== Small ribosomal subunit protein mS39 (PTCD3) in Bos taurus [Q2KI62] ==

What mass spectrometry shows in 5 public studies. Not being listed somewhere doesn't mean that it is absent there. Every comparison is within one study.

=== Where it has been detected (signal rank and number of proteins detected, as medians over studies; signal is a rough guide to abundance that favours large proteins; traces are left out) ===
myoblasts — #1200 of 4800 (1 study)
kidney — #1400 of 5200 (1 study)
granulosa cells — #1700 of 4100 (1 study)
MDBK cells (Bos taurus with Caprine alphaherpesvirus 1) — #2000 of 3100 (1 study)
MDBK cells — #2100 of 3100 (1 study)

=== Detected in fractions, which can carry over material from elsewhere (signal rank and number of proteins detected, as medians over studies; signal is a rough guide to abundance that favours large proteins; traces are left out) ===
heart, mitochondria — #740 of 3500 (1 study)